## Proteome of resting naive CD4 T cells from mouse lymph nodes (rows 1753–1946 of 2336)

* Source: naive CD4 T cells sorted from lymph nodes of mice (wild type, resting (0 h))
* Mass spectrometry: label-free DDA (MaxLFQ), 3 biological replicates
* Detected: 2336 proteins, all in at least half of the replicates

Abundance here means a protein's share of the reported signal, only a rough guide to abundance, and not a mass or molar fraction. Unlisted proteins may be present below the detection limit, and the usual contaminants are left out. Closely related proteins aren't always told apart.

{"gene": "G3bp2", "protein": "Ras GTPase-activating protein-binding protein 2", "amount (ppm)": 9.6}
{"gene": "Pfdn1", "protein": "Prefoldin subunit 1", "amount (ppm)": 9.5}
{"gene": "Ap1g1", "protein": "AP-1 complex subunit gamma-1", "amount (ppm)": 9.5}
{"gene": "Dhrs4", "protein": "Dehydrogenase/reductase SDR family member 4", "amount (ppm)": 9.5}
{"gene": "Mcmbp", "protein": "Mini-chromosome maintenance complex-binding protein", "amount (ppm)": 9.5}
{"gene": "F2", "protein": "Prothrombin", "amount (ppm)": 9.5}
{"gene": "Actr1b", "protein": "Beta-centractin", "amount (ppm)": 9.5}
{"gene": "Pno1", "protein": "RNA-binding protein PNO1", "amount (ppm)": 9.5}
{"gene": "Ank3", "protein": "Ankyrin-3", "amount (ppm)": 9.4}
{"gene": "Cc2d1b", "protein": "Coiled-coil and C2 domain-containing protein 1B", "amount (ppm)": 9.4}
{"gene": "Metap2", "protein": "Methionine aminopeptidase 2", "amount (ppm)": 9.3}
{"gene": "Xpo5", "protein": "Exportin-5", "amount (ppm)": 9.3}
{"gene": "Hsd11b1", "protein": "11-beta-hydroxysteroid dehydrogenase 1", "amount (ppm)": 9.3}
{"gene": "Edc4", "protein": "Enhancer of mRNA-decapping protein 4", "amount (ppm)": 9.3}
{"gene": "Adprh", "protein": "ADP-ribosylhydrolase ARH1", "amount (ppm)": 9.3}
{"gene": "Arfgap2", "protein": "ADP-ribosylation factor GTPase-activating protein 2", "amount (ppm)": 9.3}
{"gene": "Rsf1", "protein": "Remodeling and spacing factor 1", "amount (ppm)": 9.3}
{"gene": "Pea15", "protein": "Astrocytic phosphoprotein PEA-15", "amount (ppm)": 9.3}
{"gene": "Tsfm", "protein": "Elongation factor Ts, mitochondrial", "amount (ppm)": 9.3}
{"gene": "Fkbp15", "protein": "FK506-binding protein 15", "amount (ppm)": 9.3}
{"gene": "Ddx56", "protein": "Probable ATP-dependent RNA helicase DDX56", "amount (ppm)": 9.3}
{"gene": "Lsm12", "protein": "Protein LSM12", "amount (ppm)": 9.2}
{"gene": "Rps6ka1", "protein": "Ribosomal protein S6 kinase alpha-1", "amount (ppm)": 9.2}
{"gene": "Dcaf1", "protein": "DDB1- and CUL4-associated factor 1", "amount (ppm)": 9.2}
{"gene": "Dstn", "protein": "Destrin", "amount (ppm)": 9.2}
{"gene": "Cstb", "protein": "Cystatin-B", "amount (ppm)": 9.1}
{"gene": "Lsm14a", "protein": "Protein LSM14 homolog A", "amount (ppm)": 9.1}
{"gene": "Uba5", "protein": "Ubiquitin-like modifier-activating enzyme 5", "amount (ppm)": 9.1}
{"gene": "Eps15l1", "protein": "Epidermal growth factor receptor substrate 15-like 1", "amount (ppm)": 9.1}
{"gene": "Ppp2r5d", "protein": "Serine/threonine-protein phosphatase 2A 56 kDa regulatory subunit", "amount (ppm)": 9.1}
{"gene": "Igbp1", "protein": "Immunoglobulin-binding protein 1", "amount (ppm)": 9.1}
{"gene": "Nck1", "protein": "SH2/SH3 adapter protein Nck1", "amount (ppm)": 9.1}
{"gene": "Necap2", "protein": "Adaptin ear-binding coat-associated protein 2", "amount (ppm)": 9}
{"gene": "Vwa5a", "protein": "von Willebrand factor A domain-containing protein 5A", "amount (ppm)": 9}
{"gene": "Bop1", "protein": "Ribosome biogenesis protein BOP1", "amount (ppm)": 9}
{"gene": "Ankrd17", "protein": "Ankyrin repeat domain-containing protein 17", "amount (ppm)": 9}
{"gene": "Supt6h", "protein": "Transcription elongation factor SPT6", "amount (ppm)": 9}
{"gene": "Ccdc47", "protein": "PAT complex subunit CCDC47", "amount (ppm)": 9}
{"gene": "Pafah1b2", "protein": "Platelet-activating factor acetylhydrolase IB subunit alpha2", "amount (ppm)": 9}
{"gene": "Slc16a1", "protein": "Monocarboxylate transporter 1", "amount (ppm)": 9}
{"gene": "Rala/Ralb", "protein": "Ras-related protein Ral-A", "amount (ppm)": 8.9}
{"gene": "Prkaca", "protein": "cAMP-dependent protein kinase catalytic subunit alpha", "amount (ppm)": 8.9}
{"gene": "Cetn2", "protein": "Centrin-2", "amount (ppm)": 8.9}
{"gene": "Rrp12", "protein": "RRP12-like protein", "amount (ppm)": 8.9}
{"gene": "Dnttip2", "protein": "Deoxynucleotidyltransferase terminal-interacting protein 2", "amount (ppm)": 8.9}
{"gene": "Fxr2", "protein": "RNA-binding protein FXR2", "amount (ppm)": 8.8}
{"gene": "Nelfb", "protein": "Negative elongation factor B", "amount (ppm)": 8.7}
{"gene": "Srp14", "protein": "Signal recognition particle 14 kDa protein", "amount (ppm)": 8.7}
{"gene": "Grap", "protein": "GRB2-related adapter protein", "amount (ppm)": 8.7}
{"gene": "Scamp3", "protein": "Secretory carrier-associated membrane protein 3", "amount (ppm)": 8.7}
{"gene": "Exosc3", "protein": "Exosome complex component RRP40", "amount (ppm)": 8.7}
{"gene": "Ndufa12", "protein": "NADH dehydrogenase [ubiquinone] 1 alpha subcomplex subunit 12", "amount (ppm)": 8.6}
{"gene": "Ugp2", "protein": "UTP--glucose-1-phosphate uridylyltransferase", "amount (ppm)": 8.6}
{"gene": "Ptcd3", "protein": "Small ribosomal subunit protein mS39", "amount (ppm)": 8.6}
{"gene": "Gfpt1", "protein": "Glutamine--fructose-6-phosphate aminotransferase [isomerizing] 1", "amount (ppm)": 8.6}
{"gene": "Ndufs6", "protein": "NADH dehydrogenase [ubiquinone] iron-sulfur protein 6, mitochondrial", "amount (ppm)": 8.6}
{"gene": "Tfrc", "protein": "Transferrin receptor protein 1", "amount (ppm)": 8.6}
{"gene": "Nrbp1", "protein": "Nuclear receptor-binding protein", "amount (ppm)": 8.5}
{"gene": "Ddx3y", "protein": "ATP-dependent RNA helicase DDX3Y", "amount (ppm)": 8.5}
{"gene": "Spg21", "protein": "Maspardin", "amount (ppm)": 8.5}
{"gene": "Msra", "protein": "Mitochondrial peptide methionine sulfoxide reductase", "amount (ppm)": 8.5}
{"gene": "Nol6", "protein": "Nucleolar protein 6", "amount (ppm)": 8.4}
{"gene": "Mdn1", "protein": "Midasin", "amount (ppm)": 8.4}
{"gene": "Utp15", "protein": "U3 small nucleolar RNA-associated protein 15 homolog", "amount (ppm)": 8.4}
{"gene": "Huwe1", "protein": "E3 ubiquitin-protein ligase HUWE1", "amount (ppm)": 8.4}
{"gene": "Eif4e", "protein": "Eukaryotic translation initiation factor 4E", "amount (ppm)": 8.4}
{"gene": "Golgb1", "protein": "Golgin B1", "amount (ppm)": 8.4}
{"gene": "Fkbp8", "protein": "Peptidyl-prolyl cis-trans isomerase FKBP8", "amount (ppm)": 8.3}
{"gene": "Stag1", "protein": "Cohesin subunit SA-1", "amount (ppm)": 8.3}
{"gene": "Utp6", "protein": "U3 small nucleolar RNA-associated protein 6 homolog", "amount (ppm)": 8.3}
{"gene": "Rab8b", "protein": "Ras-related protein Rab-8B", "amount (ppm)": 8.3}
{"gene": "Dynlrb1", "protein": "Dynein light chain roadblock-type 1", "amount (ppm)": 8.3}
{"gene": "Clpp", "protein": "ATP-dependent Clp protease proteolytic subunit, mitochondrial", "amount (ppm)": 8.3}
{"gene": "Fam50a/Fam50b", "protein": "Protein FAM50A", "amount (ppm)": 8.3}
{"gene": "Llph", "protein": "Protein LLP homolog", "amount (ppm)": 8.3}
{"gene": "Manf", "protein": "Mesencephalic astrocyte-derived neurotrophic factor", "amount (ppm)": 8.2}
{"gene": "Ets1", "protein": "Protein C-ets-1", "amount (ppm)": 8.2}
{"gene": "Atp6v1h", "protein": "V-type proton ATPase subunit H", "amount (ppm)": 8.2}
{"gene": "Lrch4", "protein": "Leucine-rich repeat and calponin homology domain-containing protein 4", "amount (ppm)": 8.2}
{"gene": "Ggh", "protein": "Gamma-glutamyl hydrolase", "amount (ppm)": 8.2}
{"gene": "Rcor1", "protein": "REST corepressor 1", "amount (ppm)": 8.2}
{"gene": "Asrgl1", "protein": "Isoaspartyl peptidase/L-asparaginase", "amount (ppm)": 8.2}
{"gene": "Cul4b", "protein": "Cullin-4B", "amount (ppm)": 8.1}
{"gene": "Usp9x", "protein": "Ubiquitin carboxyl-terminal hydrolase 9X", "amount (ppm)": 8.1}
{"gene": "Isg20l2", "protein": "Interferon-stimulated 20 kDa exonuclease-like 2", "amount (ppm)": 8.1}
{"gene": "Spag7", "protein": "Sperm-associated antigen 7", "amount (ppm)": 8.1}
{"gene": "Sema4d", "protein": "Semaphorin-4D", "amount (ppm)": 8.1}
{"gene": "Emc8", "protein": "ER membrane protein complex subunit 8", "amount (ppm)": 8.1}
{"gene": "Cpsf7", "protein": "Cleavage and polyadenylation specificity factor subunit 7", "amount (ppm)": 8.1}
{"gene": "Ikbkg", "protein": "NF-kappa-B essential modulator", "amount (ppm)": 8}
{"gene": "Zc3h11a", "protein": "Zinc finger CCCH domain-containing protein 11A", "amount (ppm)": 8}
{"gene": "Atp6v1g1", "protein": "V-type proton ATPase subunit G 1", "amount (ppm)": 8}
{"gene": "Adpgk", "protein": "ADP-dependent glucokinase", "amount (ppm)": 8}
{"gene": "Irgm2", "protein": "Immunity-related GTPase family M protein 2", "amount (ppm)": 8}
{"gene": "Npc2", "protein": "NPC intracellular cholesterol transporter 2", "amount (ppm)": 7.9}
{"gene": "Aqr", "protein": "RNA helicase aquarius", "amount (ppm)": 7.9}
{"gene": "Rbm15", "protein": "RNA-binding protein 15", "amount (ppm)": 7.9}
{"gene": "Dnm1l", "protein": "Dynamin-1-like protein", "amount (ppm)": 7.8}
{"gene": "Pdcl3", "protein": "Phosducin-like protein 3", "amount (ppm)": 7.8}
{"gene": "Atp1b1", "protein": "Sodium/potassium-transporting ATPase subunit beta-1", "amount (ppm)": 7.8}
{"gene": "Cfap20", "protein": "Cilia- and flagella-associated protein 20", "amount (ppm)": 7.7}
{"gene": "Polr2e", "protein": "DNA-directed RNA polymerases I, II, and III subunit RPABC1", "amount (ppm)": 7.7}
{"gene": "Rngtt", "protein": "mRNA-capping enzyme", "amount (ppm)": 7.7}
{"gene": "Rbm27", "protein": "RNA-binding protein 27", "amount (ppm)": 7.6}
{"gene": "Dhx36", "protein": "ATP-dependent DNA/RNA helicase DHX36", "amount (ppm)": 7.6}
{"gene": "Utp14a", "protein": "U3 small nucleolar RNA-associated protein 14 homolog A", "amount (ppm)": 7.5}
{"gene": "Rrm1", "protein": "Ribonucleoside-diphosphate reductase large subunit", "amount (ppm)": 7.5}
{"gene": "Ncbp3", "protein": "Nuclear cap-binding protein subunit 3", "amount (ppm)": 7.5}
{"gene": "Ubash3a", "protein": "Ubiquitin-associated and SH3 domain-containing protein A", "amount (ppm)": 7.5}
{"gene": "Nt5c3a", "protein": "Cytosolic 5'-nucleotidase 3A", "amount (ppm)": 7.5}
{"gene": "Foxo1", "protein": "Forkhead box protein O1", "amount (ppm)": 7.5}
{"gene": "Scfd1", "protein": "Sec1 family domain-containing protein 1", "amount (ppm)": 7.5}
{"gene": "Pbrm1", "protein": "Protein polybromo-1", "amount (ppm)": 7.5}
{"gene": "Ubap2", "protein": "Ubiquitin-associated protein 2", "amount (ppm)": 7.4}
{"gene": "Atp6v1e1", "protein": "V-type proton ATPase subunit E 1", "amount (ppm)": 7.4}
{"gene": "Ndufb9", "protein": "NADH dehydrogenase [ubiquinone] 1 beta subcomplex subunit 9", "amount (ppm)": 7.4}
{"gene": "Tp53bp1", "protein": "TP53-binding protein 1", "amount (ppm)": 7.4}
{"gene": "Tfg", "protein": "TFG protein", "amount (ppm)": 7.4}
{"gene": "Nek7", "protein": "Serine/threonine-protein kinase Nek7", "amount (ppm)": 7.4}
{"gene": "Dpp9", "protein": "Dipeptidyl peptidase 9", "amount (ppm)": 7.4}
{"gene": "Elp1", "protein": "Elongator complex protein 1", "amount (ppm)": 7.4}
{"gene": "Cenpa", "protein": "Histone H3-like centromeric protein A", "amount (ppm)": 7.4}
{"gene": "Wdr43", "protein": "WD repeat-containing protein 43", "amount (ppm)": 7.4}
{"gene": "Nudt16l1", "protein": "Tudor-interacting repair regulator protein", "amount (ppm)": 7.3}
{"gene": "Sp3", "protein": "Transcription factor Sp3", "amount (ppm)": 7.3}
{"gene": "Mthfs", "protein": "5-formyltetrahydrofolate cyclo-ligase", "amount (ppm)": 7.3}
{"gene": "Nat2", "protein": "Arylamine N-acetyltransferase 2", "amount (ppm)": 7.2}
{"gene": "Wdr75", "protein": "WD repeat-containing protein 75", "amount (ppm)": 7.2}
{"gene": "Cnot9", "protein": "CCR4-NOT transcription complex subunit 9", "amount (ppm)": 7.2}
{"gene": "Rbm5", "protein": "RNA-binding protein 5", "amount (ppm)": 7.2}
{"gene": "Cwf19l1", "protein": "CWF19-like protein 1", "amount (ppm)": 7.2}
{"gene": "Bysl", "protein": "Bystin", "amount (ppm)": 7.2}
{"gene": "Riok1", "protein": "Serine/threonine-protein kinase RIO1", "amount (ppm)": 7.1}
{"gene": "Parn", "protein": "Poly(A)-specific ribonuclease PARN", "amount (ppm)": 7.1}
{"gene": "Rel", "protein": "Proto-oncogene c-Rel", "amount (ppm)": 7.1}
{"gene": "Ipcef1", "protein": "Interactor protein for cytohesin exchange factors 1", "amount (ppm)": 7.1}
{"gene": "Daxx", "protein": "Death domain-associated protein 6", "amount (ppm)": 7.1}
{"gene": "Mdp1", "protein": "Magnesium-dependent phosphatase 1", "amount (ppm)": 7.1}
{"gene": "Rnaset2", "protein": "Ribonuclease T2", "amount (ppm)": 7.1}
{"gene": "Dap3", "protein": "Small ribosomal subunit protein mS29", "amount (ppm)": 7.1}
{"gene": "Ctps1", "protein": "CTP synthase 1", "amount (ppm)": 7}
{"gene": "Thoc1", "protein": "THO complex subunit 1", "amount (ppm)": 7}
{"gene": "Ykt6", "protein": "Synaptobrevin homolog YKT6", "amount (ppm)": 7}
{"gene": "Sgpl1", "protein": "Sphingosine-1-phosphate lyase 1", "amount (ppm)": 6.9}
{"gene": "Mark2", "protein": "Serine/threonine-protein kinase MARK2", "amount (ppm)": 6.9}
{"gene": "Aatf", "protein": "Protein AATF", "amount (ppm)": 6.9}
{"gene": "Nhlrc2", "protein": "NHL repeat-containing protein 2", "amount (ppm)": 6.9}
{"gene": "Glb1", "protein": "Beta-galactosidase", "amount (ppm)": 6.9}
{"gene": "Elac2", "protein": "Zinc phosphodiesterase ELAC protein 2", "amount (ppm)": 6.9}
{"gene": "Nipbl", "protein": "Nipped-B-like protein", "amount (ppm)": 6.9}
{"gene": "Ech1", "protein": "Delta(3,5)-Delta(2,4)-dienoyl-CoA isomerase, mitochondrial", "amount (ppm)": 6.9}
{"gene": "Utp18", "protein": "U3 small nucleolar RNA-associated protein 18 homolog", "amount (ppm)": 6.9}
{"gene": "Cpsf2", "protein": "Cleavage and polyadenylation specificity factor subunit 2", "amount (ppm)": 6.8}
{"gene": "Nceh1", "protein": "Neutral cholesterol ester hydrolase 1", "amount (ppm)": 6.8}
{"gene": "Vcl", "protein": "Vinculin", "amount (ppm)": 6.8}
{"gene": "Chmp5", "protein": "Charged multivesicular body protein 5", "amount (ppm)": 6.8}
{"gene": "Efl1", "protein": "Elongation factor-like GTPase 1", "amount (ppm)": 6.7}
{"gene": "Ccnk", "protein": "Cyclin-K", "amount (ppm)": 6.7}
{"gene": "Naga", "protein": "Alpha-N-acetylgalactosaminidase", "amount (ppm)": 6.7}
{"gene": "Btf3l4", "protein": "Transcription factor BTF3 homolog 4", "amount (ppm)": 6.7}
{"gene": "Pde12", "protein": "2',5'-phosphodiesterase 12", "amount (ppm)": 6.7}
{"gene": "Ppp6c", "protein": "Serine/threonine-protein phosphatase 6 catalytic subunit", "amount (ppm)": 6.7}
{"gene": "Ipo9", "protein": "Importin-9", "amount (ppm)": 6.7}
{"gene": "Pdhx", "protein": "Pyruvate dehydrogenase protein X component, mitochondrial", "amount (ppm)": 6.7}
{"gene": "Birc6", "protein": "Dual E2 ubiquitin-conjugating enzyme/E3 ubiquitin-protein ligase BIRC6", "amount (ppm)": 6.6}
{"gene": "RtcA", "protein": "RNA 3'-terminal phosphate cyclase", "amount (ppm)": 6.6}
{"gene": "Ppig", "protein": "Peptidyl-prolyl cis-trans isomerase G", "amount (ppm)": 6.6}
{"gene": "Mbd3", "protein": "Methyl-CpG-binding domain protein 3", "amount (ppm)": 6.6}
{"gene": "Fam3c", "protein": "Protein FAM3C", "amount (ppm)": 6.6}
{"gene": "Lpcat3", "protein": "Lysophospholipid acyltransferase 5", "amount (ppm)": 6.5}
{"gene": "Dnajb6", "protein": "DnaJ homolog subfamily B member 6", "amount (ppm)": 6.5}
{"gene": "Uba3", "protein": "NEDD8-activating enzyme E1 catalytic subunit", "amount (ppm)": 6.5}
{"gene": "Gyg1", "protein": "Glycogenin-1", "amount (ppm)": 6.5}
{"gene": "Mrrf", "protein": "Ribosome-recycling factor, mitochondrial", "amount (ppm)": 6.5}
{"gene": "Drg2", "protein": "Developmentally-regulated GTP-binding protein 2", "amount (ppm)": 6.5}
{"gene": "Txnl4a", "protein": "Thioredoxin-like protein 4A", "amount (ppm)": 6.5}
{"gene": "Metap1", "protein": "Methionine aminopeptidase 1", "amount (ppm)": 6.4}
{"gene": "Zpr1", "protein": "Zinc finger protein ZPR1", "amount (ppm)": 6.4}
{"gene": "Cdc73", "protein": "Parafibromin", "amount (ppm)": 6.3}
{"gene": "Paf1", "protein": "RNA polymerase II-associated factor 1 homolog", "amount (ppm)": 6.3}
{"gene": "Max", "protein": "Protein max", "amount (ppm)": 6.3}
{"gene": "Pgam5", "protein": "Serine/threonine-protein phosphatase PGAM5, mitochondrial", "amount (ppm)": 6.3}
{"gene": "Hexim1", "protein": "Protein HEXIM1", "amount (ppm)": 6.3}
{"gene": "Eif1a", "protein": "Eukaryotic translation initiation factor 1A", "amount (ppm)": 6.3}
{"gene": "Uba7", "protein": "Ubiquitin-like modifier-activating enzyme 7", "amount (ppm)": 6.3}
{"gene": "Ly9", "protein": "T-lymphocyte surface antigen Ly-9", "amount (ppm)": 6.3}
{"gene": "Aldh4a1", "protein": "Delta-1-pyrroline-5-carboxylate dehydrogenase, mitochondrial", "amount (ppm)": 6.3}
{"gene": "Exosc4", "protein": "Exosome complex component RRP41", "amount (ppm)": 6.2}
{"gene": "Ap2a1", "protein": "AP-2 complex subunit alpha-1", "amount (ppm)": 6.2}
{"gene": "Kpna1", "protein": "Importin subunit alpha-5", "amount (ppm)": 6.2}
{"gene": "Ctdp1", "protein": "RNA polymerase II subunit A C-terminal domain phosphatase", "amount (ppm)": 6.1}
{"gene": "Adnp", "protein": "Activity-dependent neuroprotector homeobox protein", "amount (ppm)": 6.1}
{"gene": "Nup88", "protein": "Nuclear pore complex protein Nup88", "amount (ppm)": 6.1}
{"gene": "Tma16", "protein": "Translation machinery-associated protein 16", "amount (ppm)": 6.1}